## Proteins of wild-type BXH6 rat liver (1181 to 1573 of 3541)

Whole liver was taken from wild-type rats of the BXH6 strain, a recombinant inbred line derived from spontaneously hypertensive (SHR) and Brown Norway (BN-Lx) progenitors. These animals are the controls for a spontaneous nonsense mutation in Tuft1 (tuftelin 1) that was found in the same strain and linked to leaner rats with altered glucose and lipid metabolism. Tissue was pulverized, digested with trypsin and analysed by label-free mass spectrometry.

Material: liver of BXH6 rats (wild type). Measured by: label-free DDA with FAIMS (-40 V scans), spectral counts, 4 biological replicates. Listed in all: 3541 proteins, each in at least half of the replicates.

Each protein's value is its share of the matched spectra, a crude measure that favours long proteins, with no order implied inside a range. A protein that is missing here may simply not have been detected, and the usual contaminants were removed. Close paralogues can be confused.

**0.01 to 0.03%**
gene	protein
A0ABK0LH17	Pyruvate kinase
Abcc6	ATP-binding cassette sub-family C member 6
Abce1	ATP-binding cassette sub-family E member 1
Abcf2	ATP binding cassette subfamily F member 2
Abhd14b	Putative protein-lysine deacylase ABHD14B
Acbd5	Acyl-CoA-binding domain-containing protein 5
Acin1	Apoptotic chromatin condensation inducer in the nucleus
Acp1	Low molecular weight phosphotyrosine protein phosphatase
Acp2	Lysosomal acid phosphatase
Ada	Adenosine deaminase
Adhfe1	Hydroxyacid-oxoacid transhydrogenase, mitochondrial
Adpgk	ADP-dependent glucokinase
Agk	Acylglycerol kinase, mitochondrial
Agmat	Guanidino acid hydrolase, mitochondrial
Agt	Angiotensinogen
Ahsa1	Activator of 90 kDa heat shock protein ATPase homolog 1
Akap1	A-kinase anchor protein 1, mitochondrial
Akr7a3	Aldo-keto reductase family 7 member A3
Ambp	Protein AMBP
Apex1	DNA repair nuclease/redox regulator APEX1
Apoh	Beta-2-glycoprotein 1
Arf6	ADP-ribosylation factor 6
Arhgap1	Rho GTPase activating protein 1
Arhgef1	Rho guanine nucleotide exchange factor 1
Aspg	60 kDa lysophospholipase
Asph	Aspartate-beta-hydroxylase
Atg3	Ubiquitin-like-conjugating enzyme ATG3
Atp1b1	Sodium/potassium-transporting ATPase subunit beta-1
Atp5mg	ATP synthase F(0) complex subunit g, mitochondrial
Atp6v0d1	ATPase H+ transporting V0 subunit D1
Atp6v1b2	V-type proton ATPase subunit B, brain isoform
Atp6v1e1	V-type proton ATPase subunit E 1
Atxn2	Ataxin 2
Bag3	BAG family molecular chaperone regulator 3
C4bpa	C4b-binding protein alpha chain
C8a	Complement C8 alpha chain
Calu	Calumenin
Capns1	Calpain small subunit 1
Caprin1	Caprin-1
Capza2	F-actin-capping protein subunit alpha-2
Casp7	Caspase-7
Ccdc51	Mitochondrial potassium channel
Cdc42bpb	Serine/threonine-protein kinase MRCK beta
Ces1c	Carboxylesterase 1C
Ces2c	Acylcarnitine hydrolase
Cfl1	Cofilin-1
Chchd6	MICOS complex subunit Mic25
Chid1	Chitinase domain-containing protein 1
Clec4f	C-type lectin domain family 4 member F
Clpp	ATP-dependent Clp protease proteolytic subunit
Cmpk2	UMP-CMP kinase 2, mitochondrial
Cnbp	CCHC-type zinc finger nucleic acid binding protein
Cnot1	CCR4-NOT transcription complex, subunit 1
Cobll1	Cordon-bleu WH2 repeat protein-like 1
Coro1b	Coronin-1B
Cox7a2l_predicted	Cytochrome c oxidase subunit 7A2-like, mitochondrial
Cpq	Carboxypeptidase Q
Csnk2a1	Casein kinase II subunit alpha
Ctps2	CTP synthase 2
Ctsz	Cathepsin Z
Cyb5a	Cytochrome b5
Cyb5r3	NADH-cytochrome b5 reductase 3
Cyp20a1	Cytochrome P450 20A1
Cyp2j3	Cytochrome P450 2J3
Cyp39a1	24-hydroxycholesterol 7-alpha-hydroxylase
Cyp4a10	Cytochrome P450 4A10
Cyp4f4	Cytochrome P450 4F4
Cyp4v2	Cytochrome P450 4V2
Cyp8b1	Cytochrome P450 family 8 subfamily B member 1
Dab2	Disabled homolog 2
Dao	D-amino-acid oxidase
Dcakd	Dephospho-CoA kinase domain-containing protein
Ddx23	Probable ATP-dependent RNA helicase DDX23
Ddx42	ATP-dependent RNA helicase DDX42
Ddx6	Probable ATP-dependent RNA helicase DDX6
Dek	Protein DEK
Dhcr7	7-dehydrocholesterol reductase
Dhodh	Dihydroorotate dehydrogenase (quinone), mitochondrial
Dhrs7b	Dehydrogenase/reductase SDR family member 7B
Diaph2	Diaphanous-related formin 2
Dkc1	H/ACA ribonucleoprotein complex subunit DKC1
Dlst	Dihydrolipoyllysine-residue succinyltransferase component of 2-oxoglutarate dehydrogenase complex, mitochondrial
Dpp9	dipeptidyl-peptidase IV
Dsg2	Desmoglein 2
Dync1li2	Cytoplasmic dynein 1 light intermediate chain 2
Ebp	3-beta-hydroxysteroid-Delta(8),Delta(7)-isomerase
Echdc3	Enoyl-CoA hydratase domain-containing protein 3, mitochondrial
Ecm1	Extracellular matrix protein 1
Efhd2	EF-hand domain-containing protein D2
Efl1	Elongation factor-like GTPase 1
Eif2s3y	Eukaryotic translation initiation factor 2 subunit 3, Y-linked
Eif3f	Eukaryotic translation initiation factor 3 subunit F
Eif3j	Eukaryotic translation initiation factor 3 subunit J
Eif4a3	Eukaryotic initiation factor 4A-III
Elac2	Zinc phosphodiesterase ELAC protein 2
Elavl1	ELAV-like protein 1
Eloc	Elongin-C
Emc1	ER membrane protein complex subunit 1
Emc2	ER membrane protein complex subunit 2
Eml4	Echinoderm microtubule-associated protein-like 4
ENSRNOG00000070921	SEC24 homolog D, COPII coat complex component
Erc1	ELKS/Rab6-interacting/CAST family member 1
Esyt2	Extended synaptotagmin 2
Etnppl	Ethanolamine-phosphate phospho-lyase
Exoc4	Exocyst complex component 4
Ezr	Ezrin
Fam162a	Protein FAM162A
Farp1	FERM, ARHGEF and pleckstrin domain-containing protein 1
Farp2	FERM, ARHGEF and pleckstrin domain-containing protein 2
Fcho2	F-BAR domain only protein 2
Fis1	Mitochondrial fission 1 protein
Fkbp1a	Peptidyl-prolyl cis-trans isomerase FKBP1A
Flot1	Flotillin-1
Fubp1	Far upstream element-binding protein 1
Fubp3	Far upstream element binding protein 3
Gamt	Guanidinoacetate N-methyltransferase
Gapvd1	GTPase activating protein and VPS9 domains 1
Gas2	Similar to growth arrest-specific protein 2-mouse (Predicted), isoform CRA_b
Gcat	Glycine C-acetyltransferase
Gfus	GDP-L-fucose synthase
Ggct	gamma-glutamylcyclotransferase
Gla	Alpha-galactosidase
Glb1	Beta-galactosidase
Glo1	Lactoylglutathione lyase
Glod4	Glyoxalase domain-containing protein 4
Glod5	Glyoxalase domain containing 5
Glrx3	Glutaredoxin-3
Gmppb	Mannose-1-phosphate guanylyltransferase catalytic subunit beta
Gnai2	Guanine nucleotide-binding protein G(i) subunit alpha-2
Gnas	Guanine nucleotide-binding protein G(s) subunit alpha isoforms short
Gnb1	Guanine nucleotide-binding protein G(I)/G(S)/G(T) subunit beta-1
Golga3	Golgin A3
Golga5	Golgin subfamily A member 5
Grb14	Growth factor receptor-bound protein 14
Grpel1	GrpE protein homolog 1, mitochondrial
Gsta4	Glutathione S-transferase alpha-4
Gstm4	Glutathione S-transferase Mu 4
Gstm5	Glutathione S-transferase Mu 5
Gstm7	Glutathione S-transferase Mu 7
Hacd3	Very-long-chain (3R)-3-hydroxyacyl-CoA dehydratase
Hdac6	Protein deacetylase HDAC6
Hexb	Beta-hexosaminidase subunit beta
Hint3	Adenosine 5'-monophosphoramidase HINT3
Hmgcr	3-hydroxy-3-methylglutaryl-coenzyme A reductase
Hnrnpc	Heterogeneous nuclear ribonucleoprotein C
Hnrnpd	Heterogeneous nuclear ribonucleoprotein D0
Hnrnpll	Heterogeneous nuclear ribonucleoprotein L-like
Hook3	Protein Hook homolog 3
Hp1bp3	Heterochromatin protein 1-binding protein 3
Hsd17b7	3-keto-steroid reductase/17-beta-hydroxysteroid dehydrogenase 7
Hspa13	Heat shock 70 kDa protein 13
Htra2	Serine protease HTRA2, mitochondrial
Ifi47	Interferon gamma inducible protein, isoform CRA_a
Ifit3	Interferon-induced protein with tetratricopeptide repeats 3
Igf2r	Cation-independent mannose-6-phosphate receptor
Ilvbl	2-hydroxyacyl-CoA lyase 2
Impdh2	Inosine-5'-monophosphate dehydrogenase 2
Ipo7	Importin 7 (Predicted), isoform CRA_c
Isoc1	Isochorismatase domain-containing protein 1
Itch	E3 ubiquitin-protein ligase
Itih3	Inter-alpha-trypsin inhibitor heavy chain H3
Krt19	Keratin, type I cytoskeletal 19
Lactb2	Endoribonuclease LACTB2
Larp1	La ribonucleoprotein 1, translational regulator
Larp4b	La ribonucleoprotein 4B
Lin7a	Protein lin-7 homolog A
Llgl2	LLGL scribble cell polarity complex component 2
Lpp	Lipoma-preferred partner homolog
Lrrc59	Leucine-rich repeat-containing protein 59
Lrrfip1	Leucine-rich repeat flightless-interacting protein 1
Lrrfip2	Leucine-rich repeat flightless-interacting protein 2
Ltn1	E3 ubiquitin-protein ligase listerin
Lum	Lumican
Marcks	Myristoylated alanine-rich C-kinase substrate
Mat2b	Methionine adenosyltransferase 2 subunit beta
Mbnl1	Muscleblind-like protein 1
Mecr	Enoyl-[acyl-carrier-protein] reductase, mitochondrial
Mgll	Monoglyceride lipase
Mif	Macrophage migration inhibitory factor
Mmaa	Metabolism of cobalamin associated A
Mmab	Metabolism of cobalamin associated B
Mon2	Protein MON2 homolog
Mov10	RNA helicase
Mpc2	Mitochondrial pyruvate carrier 2
Mprip	Myosin phosphatase Rho-interacting protein
Mrpl1	Large ribosomal subunit protein uL1m
Mrpl12	Large ribosomal subunit protein bL12m
Mrpl37	Large ribosomal subunit protein mL37
Mrps22	Mitochondrial ribosomal protein S22
Mrps23	Small ribosomal subunit protein mS23
Msrb2	Methionine-R-sulfoxide reductase B2, mitochondrial
Mtarc1	RCG20363, isoform CRA_a
Mthfr	Methylenetetrahydrofolate reductase
Mthfs	5-formyltetrahydrofolate cyclo-ligase
Mtor	Serine/threonine-protein kinase mTOR
Mtrex	Exosome RNA helicase MTR4
Mug6	C3 and PZP-like, alpha-2-macroglobulin domain containing 8
Mvk	Mevalonate kinase
Naca	Nascent polypeptide associated complex subunit alpha
Naga	Alpha-N-acetylgalactosaminidase
Napg	Gamma-soluble NSF attachment protein
Ncln	BOS complex subunit NCLN
Ndufa4	Cytochrome c oxidase subunit NDUFA4
Ndufb9	NADH dehydrogenase [ubiquinone] 1 beta subcomplex subunit 9
Ndufs8	NADH dehydrogenase [ubiquinone] iron-sulfur protein 8, mitochondrial
Nherf1	Na(+)/H(+) exchange regulatory cofactor NHE-RF1
Nherf2	Na(+)/H(+) exchange regulatory cofactor NHE-RF2
Nipsnap3b	Nipsnap homolog 3A (C. elegans)
Npm1	Nucleophosmin
Nqo2	Ribosyldihydronicotinamide dehydrogenase [quinone]
Nt5e	5'-nucleotidase
Nudt19	Acyl-coenzyme A diphosphatase NUDT19
Numb	Protein numb homolog
Ociad1	OCIA domain-containing protein 1
Os9	Protein OS-9
Ostf1	Osteoclast-stimulating factor 1
Oxsm	3-oxoacyl-[acyl-carrier-protein] synthase, mitochondrial
Pabpc4	Polyadenylate-binding protein
Pafah1b1	Platelet-activating factor acetylhydrolase IB subunit alpha
Parp12	Protein mono-ADP-ribosyltransferase PARP12
Pawr	PRKC apoptosis WT1 regulator protein
Pcbp2	Poly(rC) binding protein 2
Pcdh1	Protocadherin 1
Pcyt2	Ethanolamine-phosphate cytidylyltransferase
Pdlim1	PDZ and LIM domain protein 1
Pepd	Xaa-Pro dipeptidase
Pex14	Peroxisomal membrane protein PEX14
Pfas	Phosphoribosylformylglycinamidine synthase
Pgls	6-phosphogluconolactonase
Pgrmc1	Membrane-associated progesterone receptor component 1
Phyhd1	Phytanoyl-CoA dioxygenase domain-containing protein 1
Phykpl	5-phosphohydroxy-L-lysine phospho-lyase
Pi4ka	Phosphatidylinositol 4-kinase alpha
Plin2	Perilipin
Plin3	Perilipin
Plpbp	Pyridoxal phosphate homeostasis protein
Pmpca	Mitochondrial-processing peptidase subunit alpha
Pnpo	Pyridoxine-5'-phosphate oxidase
Poldip2	DNA polymerase delta interacting protein 2
Ppm1g	Protein phosphatase 1G
Ppp2ca	Serine/threonine-protein phosphatase 2A catalytic subunit alpha isoform
Ppp2r2a	Serine/threonine-protein phosphatase 2A 55 kDa regulatory subunit B alpha isoform
Ppp6c	Serine/threonine-protein phosphatase 6 catalytic subunit
Prdx2	Peroxiredoxin-2
Prdx3	Thioredoxin-dependent peroxide reductase, mitochondrial
Prdx5	Peroxiredoxin-5, mitochondrial
Prkaa1	5'-AMP-activated protein kinase catalytic subunit alpha-1
Prkar1a	cAMP-dependent protein kinase type I-alpha regulatory subunit
Prkar2a	cAMP-dependent protein kinase type II-alpha regulatory subunit
Prkcsh	Glucosidase 2 subunit beta
Prrc1	Protein PRRC1
Prxl2a	Peroxiredoxin-like 2A
Psma1	Proteasome subunit alpha type-1
Psma5	Proteasome subunit alpha type-5
Psmb10	Proteasome subunit beta type-10
Psmb5	Proteasome subunit beta type-5
Psmb6	Proteasome subunit beta type-6
Psmb7	Proteasome subunit beta type-7
Psmd5	26S proteasome non-ATPase regulatory subunit 5
Psme3	Proteasome activator complex subunit 3
Ptbp1	Polypyrimidine tract-binding protein 1
Ptcd3	Small ribosomal subunit protein mS39
Ptges3	Prostaglandin E synthase 3
Pxmp2	Peroxisomal membrane protein 2
Q8K1M9	O-acyltransferase
Qng1	Queuosine 5'-phosphate N-glycosylase/hydrolase
Qprt	Nicotinate-nucleotide pyrophosphorylase [carboxylating]
Rab11a	Ras-related protein Rab-11A
Rab6a	Ras-related protein Rab-6A
Rbp4	Retinol-binding protein 4
rCG_24095	FAS-associated factor 2
rCG_31129	NADH dehydrogenase [ubiquinone] iron-sulfur protein 5
rCG_35584	Tubulin-specific chaperone D
rCG_36856	RCG36856
rCG_39494	RCG39494, isoform CRA_b
rCG_48889	Stabilin-2
rCG_53651	RCG53651, isoform CRA_b
Reep5	Receptor expression-enhancing protein 5
RGD1309350_predicted	5-hydroxyisourate hydrolase
RGD1562502	RGD1562502 protein
Rhot1	Mitochondrial Rho GTPase
Rmdn1	Regulator of microtubule dynamics protein 1
Rpl11	Large ribosomal subunit protein uL5
Rpl12	Large ribosomal subunit protein uL11
Rpl14	Large ribosomal subunit protein eL14
Rpl18a	Large ribosomal subunit protein eL20
Rpl23	Large ribosomal subunit protein uL14
Rpl23a	Large ribosomal subunit protein uL23
Rpl27a	Large ribosomal subunit protein uL15
Rpl29	Large ribosomal subunit protein eL29
Rpl30	Large ribosomal subunit protein eL30
Rprd1b	Regulation of nuclear pre-mRNA domain-containing protein
Rps13	Small ribosomal subunit protein uS15
Rps15a	Small ribosomal subunit protein uS8
Rps16	Small ribosomal subunit protein uS9
Rps17	Small ribosomal subunit protein eS17
Rps20l3	Small ribosomal subunit protein uS10
Rps21	Small ribosomal subunit protein eS21
Rps24	Small ribosomal subunit protein eS24
Rps3a	Small ribosomal subunit protein eS1
Rps6ka3	Ribosomal protein S6 kinase
Rsn	Restin (Reed-Steinberg cell-expressed intermediate filament-associated protein), isoform CRA_b
Saa4	Hermansky-Pudlak syndrome 5 protein homolog
Sae1	SUMO-activating enzyme subunit 1
Samhd1	Deoxynucleoside triphosphate triphosphohydrolase SAMHD1
Sdsl	Serine dehydratase-like
Sec11a	Signal peptidase complex catalytic subunit SEC11A
Sec22b	Vesicle-trafficking protein SEC22b
Sec23b	Protein transport protein SEC23
Sec24a	SEC24 homolog A, COPII coat complex component
Septin2	Septin-2
Serpina10	Protein Z-dependent protease inhibitor
Serpinb6a	Serpin B6
Serping1	Plasma protease C1 inhibitor
Setd3	Actin-histidine N-methyltransferase
Sfxn2	Sidoreflexin
Shpk	Sedoheptulokinase
Sil1	Nucleotide exchange factor SIL1
Slc22a7	Solute carrier family 22 member 7
Slc25a21	Mitochondrial 2-oxodicarboxylate carrier
Slc25a22	Mitochondrial glutamate carrier 1
Slc25a42	Mitochondrial coenzyme A transporter SLC25A42
Slc2a2	Solute carrier family 2, facilitated glucose transporter member 2
Slco1b2	Solute carrier organic anion transporter family member 1B2
Smarca2	SWI/SNF related, matrix associated, actin dependent regulator of chromatin, subfamily a, member 2
Smarca5	SWI/SNF related, matrix associated, actin dependent regulator of chromatin, subfamily a, member 5
Snap23	Synaptosomal-associated protein 23
Snrpa1	Small nuclear ribonucleoprotein polypeptide A'
Snrpd2	snRNP core protein D2
Snx27	Sorting nexin-27
Snx3	Sorting nexin-3
Son	Protein SON
Sorbs2	Sorbin and SH3 domain-containing protein 2
Srm	Spermidine synthase
Srp54	Signal recognition particle subunit SRP54
Srp72	Signal recognition particle subunit SRP72
Srprb	Signal recognition particle receptor subunit beta
Srsf5	Serine/arginine-rich splicing factor 5
St6gal1	Beta-galactoside alpha-2,6-sialyltransferase 1
Stau1	Double-stranded RNA-binding protein Staufen homolog 1
Stk24	Serine/threonine-protein kinase 24
Sts	Steryl-sulfatase
Stx4	Syntaxin-4
Stxbp3	Syntaxin binding protein 3
Sult1c2a	Sulfotransferase 1C2A
Sult1e1	Sulfotransferase 1E1
Supt16h	FACT complex subunit
Supt5h	Transcription elongation factor SPT5
Surf4	Surfeit locus protein 1
Tagln	Transgelin
Taok3	Serine/threonine-protein kinase TAO3
Tars2	Threonine--tRNA ligase, mitochondrial
Tcerg1	Transcription elongation regulator 1
Tgfbi	Transforming growth factor-beta-induced protein ig-h3
Them6	Protein THEM6
Thoc2l	THO complex subunit 2
Timm21	Mitochondrial import inner membrane translocase subunit Tim21
Tm7sf2	Delta(14)-sterol reductase TM7SF2
Tmed2	Transmembrane emp24 domain-containing protein 2
Tmed7	Transmembrane emp24 domain-containing protein 7
Tmem33	Transmembrane protein 33
Tmx3	Protein disulfide-isomerase TMX3
Tnpo1	Transportin-1
Tns1	Tensin 1
Top2b	DNA topoisomerase 2
Tpd52l2	Tumor protein D54
Trip11	Thyroid hormone receptor interactor 11
Tsfm	Elongation factor Ts, mitochondrial
Tubb4b	Tubulin beta-4B chain
Txn	Thioredoxin
Txnrd1	Thioredoxin reductase 1, cytoplasmic
Uba2	SUMO-activating enzyme subunit 2
Ube2m	Charged multivesicular body protein 2A
Ube2v2	Ubiquitin-conjugating enzyme E2 variant 2
Ube3c	Ubiquitin-protein ligase E3C
Ube4a	Ubiquitin conjugation factor E4 A
Ubqln2	Ubiquilin 2
Ugt1a5	UDP-glucuronosyltransferase 1A5
Ugt2a3	glucuronosyltransferase
Umps	Uridine 5'-monophosphate synthase
Unc45a	Protein unc-45 homolog A
Uqcrc1	Cytochrome b-c1 complex subunit 1, mitochondrial
Uqcrfs1	Cytochrome b-c1 complex subunit Rieske, mitochondrial
Usp24	ubiquitinyl hydrolase 1
Vapa	Vesicle-associated membrane protein-associated protein A
Vdac2	Non-selective voltage-gated ion channel VDAC2
Vps26a	Vacuolar protein sorting-associated protein 26A
Vps26b	Similar to Vacuolar protein sorting 26 homolog (VPS26 protein homolog), isoform CRA_a
Vps29	Vacuolar protein sorting-associated protein 29
Vps35l	VPS35 endosomal protein-sorting factor-like
Washc1	WASH complex subunit 1
Washc4	WASH complex subunit 4
Ybx1	Y-box-binding protein 1